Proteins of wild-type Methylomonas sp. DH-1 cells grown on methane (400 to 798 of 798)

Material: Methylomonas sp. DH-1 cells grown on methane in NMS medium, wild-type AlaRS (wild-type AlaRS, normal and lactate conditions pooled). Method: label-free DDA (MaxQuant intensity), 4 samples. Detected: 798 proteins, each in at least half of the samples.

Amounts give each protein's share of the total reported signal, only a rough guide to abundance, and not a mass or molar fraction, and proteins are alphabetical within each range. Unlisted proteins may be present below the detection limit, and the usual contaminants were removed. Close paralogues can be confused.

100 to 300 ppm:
  ahcY Adenosylhomocysteinase
  argG Argininosuccinate synthase
  aroQ 3-dehydroquinate dehydratase
  AYM39_00130 Site-specific DNA-methyltransferase (adenine-specific)
  AYM39_00685 Ubiquinol-cytochrome c reductase iron-sulfur subunit
  AYM39_01490 Uncharacterized protein
  AYM39_01910 Cytokinin riboside 5-monophosphate phosphoribohydrolase
  AYM39_01955 Cytochrome-c peroxidase
  AYM39_01960 Uncharacterized protein
  AYM39_02150 Uncharacterized protein
  AYM39_03055 Formylmethanofuran dehydrogenase subunit C
  AYM39_03890 Uncharacterized protein
  AYM39_04410 Replication-associated recombination protein A
  AYM39_05885 Peptidase C14 caspase catalytic subunit p20
  AYM39_07710 Type III restriction endonuclease subunit R
  AYM39_07875 Photoactive yellow protein
  AYM39_09130 Uncharacterized protein
  AYM39_10220 Cytochrome C biogenesis protein CcmI
  AYM39_10395 Multidrug transporter
  AYM39_10425 Alginate_exp domain-containing protein
  AYM39_10680 Uncharacterized protein
  AYM39_10765 Type II secretion system protein GspD
  AYM39_11000 Uncharacterized protein
  AYM39_11400 Isocitrate dehydrogenase
  AYM39_12200 Uncharacterized protein
  AYM39_12345 Transporter
  AYM39_12395 Fe-S cluster assembly protein SufB
  AYM39_13980 Uncharacterized protein
  AYM39_14155 ATP-dependent RNA helicase RhlE
  AYM39_15250 UDP-N-acetylglucosamine 4,6-dehydratase (Inverting)
  AYM39_15575 VWFA domain-containing protein
  AYM39_16110 ABC transporter substrate-binding protein
  AYM39_17645 Uncharacterized protein
  AYM39_19225 Biotin carboxylase
  AYM39_19255 ABC transporter permease
  AYM39_20155 Cholesterol oxidase
  AYM39_21005 Efflux transporter periplasmic adaptor subunit
  AYM39_21670 Peptidase C39
  cynS Cyanate hydratase
  dnaJ Chaperone protein DnaJ
  eno Enolase
  ftsA Cell division protein FtsA
  gapA Glyceraldehyde-3-phosphate dehydrogenase
  hemH Ferrochelatase
  lpxD UDP-3-O-acylglucosamine N-acyltransferase
  pcnB Poly(A) polymerase I

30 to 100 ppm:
  aspS Aspartate--tRNA(Asp/Asn) ligase
  AYM39_00145 Methyltransferase type 11
  AYM39_00755 Uncharacterized protein
  AYM39_00785 Type IV-A pilus assembly ATPase PilB
  AYM39_00850 Peptidyl-prolyl cis-trans isomerase
  AYM39_00860 Uncharacterized protein
  AYM39_00870 Glycosyl transferase
  AYM39_00885 Transferase
  AYM39_00915 Undecaprenyl-phosphate glucose phosphotransferase
  AYM39_00985 Hopanoid biosynthesis-associated RND transporter HpnN
  AYM39_01010 Uncharacterized protein
  AYM39_01050 Flagellar motor protein MotA
  AYM39_01060 TonB-dependent receptor
  AYM39_01095 Uncharacterized protein
  AYM39_01270 Glycosyl transferase
  AYM39_01430 Chemotaxis protein
  AYM39_01525 Protein QmcA
  AYM39_01585 Exo-beta-1,3-glucanase
  AYM39_01600 Uncharacterized protein
  AYM39_01905 Dihydroorotase
  AYM39_02120 Carbonic anhydrase
  AYM39_02125 Sulfate_transp domain-containing protein
  AYM39_02200 Uncharacterized protein
  AYM39_02455 Competence protein ComEA
  AYM39_02475 3-hexulose-6-phosphate isomerase
  AYM39_02495 Fructose-bisphosphate aldolase
  AYM39_02725 Uncharacterized protein
  AYM39_02910 Uncharacterized protein
  AYM39_02995 Phosphoglucomutase
  AYM39_03030 Oxidoreductase
  AYM39_03070 HNHc domain-containing protein
  AYM39_03170 Pyridoxamine 5-phosphate oxidase
  AYM39_03305 Ubiquinone biosynthesis regulatory protein kinase UbiB
  AYM39_03465 Carbonate dehydratase
  AYM39_03740 Phosphate starvation-inducible protein PhoH
  AYM39_04580 FHA domain-containing protein
  AYM39_04625 Uncharacterized protein
  AYM39_04720 Flagellin
  AYM39_04775 Acyl-[acyl-carrier-protein]--UDP-N-acetylglucosamine O-acyltransferase
  AYM39_04940 ProQ domain-containing protein
  AYM39_05015 Uncharacterized protein
  AYM39_05035 Uncharacterized protein
  AYM39_05695 Histidine kinase
  AYM39_05895 Non-specific serine/threonine protein kinase
  AYM39_06140 Squalene--hopene cyclase
  AYM39_06185 Helicase
  AYM39_06285 Efflux pump membrane transporter
  AYM39_06300 Histidine kinase
  AYM39_06590 Uncharacterized protein
  AYM39_06790 Uncharacterized protein
  AYM39_06795 Exosortase D
  AYM39_07355 Uncharacterized protein
  AYM39_07685 Site-specific DNA-methyltransferase (adenine-specific)
  AYM39_07945 ABC_trans_aux domain-containing protein
  AYM39_08030 Uncharacterized protein
  AYM39_08220 Cell division protein FtsX
  AYM39_08265 (P)ppGpp synthetase
  AYM39_08405 Helicase SNF2
  AYM39_09200 Uncharacterized protein
  AYM39_09395 Neisseria_PilC domain-containing protein
  AYM39_09575 Glycosyl transferase family 2
  AYM39_09615 Methyl-accepting transducer domain-containing protein
  AYM39_09630 Histidine kinase
  AYM39_09640 Chemotaxis protein CheW
  AYM39_10055 Uncharacterized protein
  AYM39_10070 Histidine kinase
  AYM39_10325 Carbon starvation protein A
  AYM39_10430 Nitrate/sulfonate/bicarbonate ABC transporter ATP-binding protein
  AYM39_10435 Nitrate ABC transporter permease
  AYM39_10510 Channel protein TolC
  AYM39_10660 Glutamine amidotransferase type-2 domain-containing protein
  AYM39_10780 Fimbrial assembly protein
  AYM39_11280 Type II secretion system protein E
  AYM39_11320 Uncharacterized protein
  AYM39_11330 Cell division protein FtsX
  AYM39_12030 Riboflavin synthase subunit alpha
  AYM39_12050 Mechanosensitive ion channel protein MscS
  AYM39_12115 DUF2231 domain-containing protein
  AYM39_12340 Xenobiotic-transporting ATPase
  AYM39_12385 Fe-S cluster assembly protein SufD
  AYM39_12835 Uncharacterized protein
  AYM39_13210 Flagellar motor switch protein FliG
  AYM39_13295 tRNA threonylcarbamoyladenosine dehydratase
  AYM39_13370 Penicillin-binding protein 1B
  AYM39_13510 Uncharacterized protein
  AYM39_14100 PAS domain S-box protein
  AYM39_14325 Ammonium transporter
  AYM39_14630 ABC transporter domain-containing protein
  AYM39_14635 HlyD_D23 domain-containing protein
  AYM39_14780
  AYM39_14790 Protein tyrosine kinase
  AYM39_14960 PAPS sulfotransferase
  AYM39_15030 Uncharacterized protein
  AYM39_15075 Uncharacterized protein
  AYM39_15105 U32 family peptidase
  AYM39_15185 Glucose-1-phosphate cytidylyltransferase
  AYM39_15195 Uncharacterized protein
  AYM39_15370 DUF262 domain-containing protein
  AYM39_15770 Uncharacterized protein
  AYM39_15930 Diapolycopene oxygenase
  AYM39_16050 Uncharacterized protein
  AYM39_16060 Uncharacterized protein
  AYM39_16485 Toxic anion resistance protein
  AYM39_16495 Uncharacterized protein
  AYM39_16510 Alpha-E domain-containing protein
  AYM39_16950 SPOR domain-containing protein
  AYM39_17070 Uncharacterized protein
  AYM39_17090 Efflux transporter periplasmic adaptor subunit
  AYM39_17290 MlaD domain-containing protein
  AYM39_17360 Uncharacterized protein
  AYM39_17560 Uncharacterized protein
  AYM39_17650 Uncharacterized protein
  AYM39_18100 D-alanyl-D-alanine carboxypeptidase
  AYM39_18350 Uncharacterized protein
  AYM39_18615 Replicative DNA helicase
  AYM39_18815 Pyridine nucleotide-disulfide oxidoreductase
  AYM39_18975 Pseudouridine synthase
  AYM39_18985 Acyltransferase
  AYM39_19045 Aerotaxis receptor Aer
  AYM39_19125 Uncharacterized protein
  AYM39_19130 Uncharacterized protein
  AYM39_19295 Magnesium transporter MgtE
  AYM39_19340 ABC transporter ATP-binding protein
  AYM39_19385 Uncharacterized protein
  AYM39_19390 Uncharacterized protein
  AYM39_19675 Uncharacterized protein
  AYM39_19715 Uncharacterized protein
  AYM39_19830 Pilus assembly protein PilP
  AYM39_19835 Pilus assembly protein PilO
  AYM39_19845 Pilus assembly protein PilM
  AYM39_20125 Efflux transporter periplasmic adaptor subunit
  AYM39_20625 Biopolymer transporter ExbD
  AYM39_20750 Uncharacterized protein
  AYM39_20910 YcxB domain-containing protein
  AYM39_21010 Uncharacterized protein
  AYM39_21020 Preprotein translocase subunit Tim44
  AYM39_21045 Phosphate-specific transport system accessory protein PhoU
  AYM39_21095 Pyridoxal phosphate homeostasis protein
  AYM39_21185 ATP-dependent exonuclease SbcCD, C subunit-like protein
  AYM39_21205 DUF262 domain-containing protein
  AYM39_21210 Uncharacterized protein
  AYM39_21260 Polyphosphate glucokinase
  AYM39_21665 Membrane fusion protein (MFP) family protein
  AYM39_21675 Uncharacterized protein
  AYM39_22070 DNA-binding protein HU
  AYM39_22340 Diguanylate cyclase response regulator
  ccmE Cytochrome c-type biogenesis protein CcmE
  clpA ATP-dependent Clp protease ATP-binding subunit ClpA
  coaBC Coenzyme A biosynthesis bifunctional protein CoaBC
  copA Cu+ exporting ATPase
  dcd dCTP deaminase
  dnaX DNA polymerase III subunit gamma/tau
  edd Phosphogluconate dehydratase
  gcvP Glycine dehydrogenase (decarboxylating)
  glyQ Glycine--tRNA ligase alpha subunit
  hldD ADP-L-glycero-D-manno-heptose-6-epimerase
  hmuV Hemin import ATP-binding protein HmuV
  hslV ATP-dependent protease subunit HslV
  ilvD Dihydroxy-acid dehydratase
  infA Translation initiation factor IF-1
  kdsA 2-dehydro-3-deoxyphosphooctonate aldolase
  lolD Lipoprotein-releasing system ATP-binding protein LolD
  lptD LPS-assembly protein LptD
  metK S-adenosylmethionine synthase
  msbA ATP-dependent lipid A-core flippase
  mutS DNA mismatch repair protein MutS
  ndk Nucleoside diphosphate kinase
  pgk Phosphoglycerate kinase
  pntB NAD(P) transhydrogenase subunit beta
  prfA Peptide chain release factor 1
  prfB Peptide chain release factor 2
  prmB 50S ribosomal protein L3 glutamine methyltransferase
  pyrB Aspartate carbamoyltransferase
  recC RecBCD enzyme subunit RecC
  rimP Ribosome maturation factor RimP
  rnr Ribonuclease R
  smc Chromosome partition protein Smc
  tal Transaldolase
  tpiA Triosephosphate isomerase
  tsf Elongation factor Ts
  ureB Urease subunit beta

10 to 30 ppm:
  argB Acetylglutamate kinase
  aroC Chorismate synthase
  AYM39_00020 Uncharacterized protein
  AYM39_00115 Type I restriction enzyme R Protein
  AYM39_00125 Uncharacterized protein
  AYM39_00185 Alpha-2-macroglobulin
  AYM39_00570 Uncharacterized protein
  AYM39_00780 Type II secretion system protein F
  AYM39_00880 PS_pyruv_trans domain-containing protein
  AYM39_00935 SPOR domain-containing protein
  AYM39_00965 Multidrug MFS transporter
  AYM39_01125 Uncharacterized protein
  AYM39_01255 Zinc protease
  AYM39_01260 Peptidase M16
  AYM39_01480 Acyl-phosphate glycerol 3-phosphate acyltransferase
  AYM39_01570 Diguanylate cyclase
  AYM39_01620 Oxidoreductase
  AYM39_01925 Diguanylate cyclase
  AYM39_02030 Uncharacterized protein
  AYM39_02500 Flagellar protein FliL
  AYM39_02510 Flagellar motor switch protein FliN
  AYM39_02570 Histidine kinase
  AYM39_03145 Uncharacterized protein
  AYM39_03860 Phospholipase
  AYM39_04660 Uncharacterized protein
  AYM39_05540 TPR_REGION domain-containing protein
  AYM39_05725 Uncharacterized protein
  AYM39_06085 DNA polymerase III subunit delta
  AYM39_06090 Pilus assembly protein PilZ
  AYM39_06175 Geranyl transferase
  AYM39_06280 Uncharacterized protein
  AYM39_06365 Uncharacterized protein
  AYM39_06525 Antitoxin
  AYM39_06680 Uncharacterized protein
  AYM39_06785 SAM-dependent methyltransferase
  AYM39_07185
  AYM39_07360 MFS transporter
  AYM39_07535 Uncharacterized protein
  AYM39_07940 Mammalian cell entry protein
  AYM39_08010 Uncharacterized protein
  AYM39_08180 Cytochrome c oxidase subunit 1
  AYM39_08200 SURF1-like protein
  AYM39_08355 Serine--glyoxylate aminotransferase
  AYM39_09360 Succinate dehydrogenase cytochrome b556 subunit
  AYM39_09415 General secretion pathway protein H
  AYM39_09535 Pseudouridine synthase
  AYM39_09935 Conjugal transfer protein TraT
  AYM39_09985 Uncharacterized protein
  AYM39_10155 Efflux transporter periplasmic adaptor subunit
  AYM39_10340 ABC transporter ATP-binding protein
  AYM39_10390 HlyD_D23 domain-containing protein
  AYM39_10580 Exopolyphosphatase
  AYM39_10710 Uncharacterized protein
  AYM39_10740 Magnesium/cobalt efflux protein
  AYM39_10770 Uncharacterized protein
  AYM39_10775 General secretion pathway protein GspM
  AYM39_11385 Exopolysaccharide biosynthesis protein
  AYM39_11390 Aconitate hydratase B
  AYM39_11580 Cytochrome-c peroxidase
  AYM39_11595 Uncharacterized protein
  AYM39_11605 CRISPR-associated protein
  AYM39_12000 Uncharacterized protein
  AYM39_12845 ATP-dependent RNA helicase HrpA
  AYM39_12890 ABC transporter ATP-binding protein
  AYM39_13505 Phosphoglycerate mutase (2,3-diphosphoglycerate-independent)
  AYM39_14015 Robl_LC7 domain-containing protein
  AYM39_14290 Cytochrome C oxidase subunit II
  AYM39_14300 Cytochrome C
  AYM39_14310 KAP NTPase domain-containing protein
  AYM39_14360 Histidine kinase
  AYM39_14585 Sugar transferase
  AYM39_14620 ThiF domain-containing protein
  AYM39_15080 Uncharacterized protein
  AYM39_15135 Uncharacterized protein
  AYM39_15210 Pseudaminic acid synthase
  AYM39_15215 GlcNAc-PI de-N-acetylase
  AYM39_15555 Potassium transporter KefC
  AYM39_15940 Phytoene desaturase
  AYM39_16095 ABC transporter ATP-binding protein
  AYM39_16395 Uncharacterized protein
  AYM39_17065 HAD family hydrolase
  AYM39_17475 Flagellar biosynthesis protein FlaG
  AYM39_17535 Molecular chaperone DnaK
  AYM39_17545 Membrane fusion protein (MFP) family protein
  AYM39_17700 Molecular chaperone DnaJ
  AYM39_18015 Histidine kinase
  AYM39_18750 Peptidoglycan-binding protein
  AYM39_18930 Uncharacterized protein
  AYM39_19040 Chemotaxis protein
  AYM39_19310 RNA polymerase sigma-54 factor
  AYM39_19825 Pilus assembly protein PilQ
  AYM39_19840 Pilus assembly protein PilN
  AYM39_20130 Uncharacterized protein
  AYM39_20270 Uncharacterized protein
  AYM39_20360 Chromosome segregation protein SMC
  AYM39_21000 Cytochrome-c peroxidase
  AYM39_21025 Methyltransferase type 11
  AYM39_22410 Uncharacterized protein
  bamA Outer membrane protein assembly factor BamA
  dapD 2,3,4,5-tetrahydropyridine-2,6-dicarboxylate N-succinyltransferase
  der
  dnaQ DNA polymerase III subunit epsilon
  gidA tRNA uridine 5-carboxymethylaminomethyl modification enzyme MnmG
  ispG 4-hydroxy-3-methylbut-2-en-1-yl diphosphate synthase (flavodoxin)
  lepA Elongation factor 4
  lpxB Lipid-A-disaccharide synthase
  murG UDP-N-acetylglucosamine--N-acetylmuramyl-(pentapeptide) pyrophosphoryl-undecaprenol N-acetylglucosamine transferase
  nusB Transcription antitermination protein NusB
  psd Phosphatidylserine decarboxylase proenzyme
  purE N5-carboxyaminoimidazole ribonucleotide mutase
  queF NADPH-dependent 7-cyano-7-deazaguanine reductase
  rapA RNA polymerase-associated protein RapA
  rbfA Ribosome-binding factor A
  recB RecBCD enzyme subunit RecB
  recD RecBCD enzyme subunit RecD
  speA Biosynthetic arginine decarboxylase
  speD S-adenosylmethionine decarboxylase proenzyme
  sucC Succinate--CoA ligase
  sufC Fe-S cluster assembly ATPase SufC
  topA DNA topoisomerase 1
  ttcA tRNA-cytidine(32) 2-sulfurtransferase

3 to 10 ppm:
  AYM39_00210 Toxin
  AYM39_00675 Hopanoid C-3 methylase HpnR
  AYM39_01175 Sensor protein QseC
  AYM39_01425 NIT domain-containing protein
  AYM39_01785 Uncharacterized protein
  AYM39_01880 Energy transducer TonB
  AYM39_02565 Protein phosphatase CheZ
  AYM39_02615 Alpha-L-glycero-D-manno-heptose beta-1,4-glucosyltransferase
  AYM39_02630 Uncharacterized protein
  AYM39_03365 Uncharacterized protein
  AYM39_03850 Glycoside hydrolase
  AYM39_04355 Uncharacterized protein
  AYM39_04800 M18 family aminopeptidase
  AYM39_05120 Damage-inducible protein
  AYM39_05580 Phosphate acetyltransferase
  AYM39_05830 Histidine kinase
  AYM39_06295 TetR family transcriptional regulator
  AYM39_08910 ABC transporter ATP-binding protein
  AYM39_09425 Histidine kinase
  AYM39_09530 Segregation and condensation protein B
  AYM39_10785 Type II secretion system protein K
  AYM39_11440 Histidine kinase
  AYM39_11525 Pyruvate-binding protein
  AYM39_12165 Biopolymer transporter ExbD
  AYM39_13300 Uncharacterized protein
  AYM39_13520 Secretion system protein E
  AYM39_14625 FtsX domain-containing protein
  AYM39_15145 Glyco_trans_4-like_N domain-containing protein
  AYM39_15920 Chemotaxis protein
  AYM39_16195 Histidine kinase
  AYM39_18500 Transcriptional regulator
  AYM39_19315 LPS export ABC transporter ATP-binding protein
  AYM39_19850 DD-transpeptidase
  AYM39_19870 Sulfite reductase
  AYM39_21595 Uncharacterized protein
  AYM39_22435 DUF1156 domain-containing protein
  ftsE Cell division ATP-binding protein FtsE
  glgA Glycogen synthase
  hisA 1-(5-phosphoribosyl)-5-[(5-phosphoribosylamino)methylideneamino] imidazole-4-carboxamide isomerase
  ispH 4-hydroxy-3-methylbut-2-enyl diphosphate reductase
  leuC 3-isopropylmalate dehydratase large subunit
  panB 3-methyl-2-oxobutanoate hydroxymethyltransferase
  pyrD Dihydroorotate dehydrogenase (quinone)
  recA Protein RecA
  rlmN Dual-specificity RNA methyltransferase RlmN
  secB Protein-export protein SecB
  thrS Threonine--tRNA ligase

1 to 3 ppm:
  AYM39_00865 Colanic acid biosynthesis glycosyltransferase WcaI
  AYM39_14540 Histidine kinase
  AYM39_20650 Fumarylacetoacetate hydrolase
  ychF Ribosome-binding ATPase YchF